Annexin A2 (ANXA2), Bos taurus [P04272]

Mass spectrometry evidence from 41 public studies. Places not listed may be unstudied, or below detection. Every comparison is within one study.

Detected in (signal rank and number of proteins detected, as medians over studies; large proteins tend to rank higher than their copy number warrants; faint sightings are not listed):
  granulosa cells  #10 of 4100 (1 study)
  endometrial epithelial cells  #7 of 1700 (1 study)
  soft palate epithelial cells (Bos taurus with Foot-and-mouth disease virus)  #9 of 2400 (1 study)
  peripheral blood lymphocytes  #8 of 1900 (1 study)
  myoblasts  #18 of 4800 (1 study)
  MDBK cells  #25 of 3100 (1 study)
  MDBK cells (Bos taurus with Caprine alphaherpesvirus 1)  #25 of 3100 (1 study)
  corpus luteum  #21 of 1700 (1 study)
  blastocyst  #32 of 2200 (2 studies, 30 to 33)
  anterior pituitary  #49 of 3800 (1 study)
  rumen epithelium  #51 of 3000 (1 study)
  arcuate nucleus  #73 of 4300 (1 study)
  rumen wall  #41 of 560 (1 study)
  testis  #160 of 4400 (1 study)
  foodcrust  #42 of 230 (1 study)
  cumulus cells  #130 of 2100 (1 study)
  milk somatic cells  #160 of 1500 (1 study)
  embryo  #170 of 1700 (1 study)
  long bone  #42 of 90 (1 study)
  milk (Bos mutus with Bos taurus)  #93 of 410 (1 study)
  milk  #110 of 410 (1 study)
  skeletal muscle  #180 of 940 (1 study)
  longissimus thoracis muscle  #170 of 600 (1 study)
  kidney  #520 of 5200 (1 study)
  oocytes  #230 of 840 (1 study)
  blood serum  #220 of 400 (1 study)
  submandibular gland  #750 of 3100 (1 study)
  8-12 cell embryo  #540 of 1600 (1 study)
  sour cream (microbial community with Bos taurus)  #270 of 400 (1 study)
  4-6 cell embryo  #580 of 1600 (1 study)
  cerebral cortex  #590 of 1200 (1 study)
  sperm  #1600 of 2500 (1 study)

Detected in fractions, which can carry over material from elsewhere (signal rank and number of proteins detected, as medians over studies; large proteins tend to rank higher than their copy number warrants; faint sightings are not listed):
  uterine fluid, extracellular vesicles  #16 of 1600 (2 studies, 6 to 26)
  lens cortex, insoluble fraction  #35 of 1200 (1 study)
  endometrium, decellularized extracellular matrix  #61 of 1900 (1 study)
  lens cortex, soluble fraction  #37 of 710 (1 study)
  bone, guanidine HCl extract  #41 of 620 (1 study)
  ovarian medulla, decellularized extracellular matrix  #99 of 2200 (1 study)
  seminal plasma, extracellular vesicles  #100 of 1800 (1 study)
  ovarian cortex, decellularized extracellular matrix  #120 of 1900 (1 study)
  bone, hydroxylamine extract of residue  #53 of 290 (1 study)
  bone, hydroxylamine extract  #64 of 410 (1 study)
  oviduct, decellularized extracellular matrix  #170 of 2500 (1 study)
  heart, mitochondria  #260 of 3500 (1 study)
  articular cartilage, culture medium  #95 of 470 (1 study)
  rod outer segments, membranes  #390 of 2900 (1 study)
  liver, membranes  #280 of 1000 (1 study)
  blood serum, filter-retained particles  #320 of 1100 (1 study)

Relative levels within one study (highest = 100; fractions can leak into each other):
  blastocyst 100, 8-12 cell embryo 9, 4-6 cell embryo 9
  endometrium decellularized extracellular matrix 100, ovarian medulla decellularized extracellular matrix 99, ovarian cortex decellularized extracellular matrix 70, oviduct decellularized extracellular matrix 50

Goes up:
  culture medium of knee articular cartilage explants from 1-2-week-old calves; mechanical injury vs uninjured: 1.8× (n=3)
  culture medium of knee articular cartilage explants from 1-2-week-old calves; injury plus cytokines vs untreated: 2.1× (n=3)
  culture medium of knee articular cartilage explants from 1-2-week-old calves; dexamethasone vs none, both with injury plus cytokines: 1.5× (n=3)
  primary bovine myoblast lines derived from skeletal muscle and expanded in culture; conventional differentiation medium vs undifferentiated myoblasts in myoblast medium: 1.6× (n=2)

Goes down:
  corpus luteum of German Fleckvieh dairy cows; estrous cycle day 8-12 vs day 5-7: 1.6× (n=8)
  small extracellular vesicles isolated by ultracentrifugation from foetal bovine serum; heat inactivation after EV depletion vs no heat inactivation: 3.4× (n=3)
  small extracellular vesicles isolated by ultracentrifugation from foetal bovine serum; heat inactivation after EV depletion vs heat inactivation before EV depletion: 4.4× (n=3)

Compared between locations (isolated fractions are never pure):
  Bos taurus decellularized extracellular matrix; endometrium vs oviduct: 2× higher (n=10)
  soluble fraction of lens cortex fiber cells from bovine lenses; outer cortex region 2 vs inner cortex: 2× higher (n=4)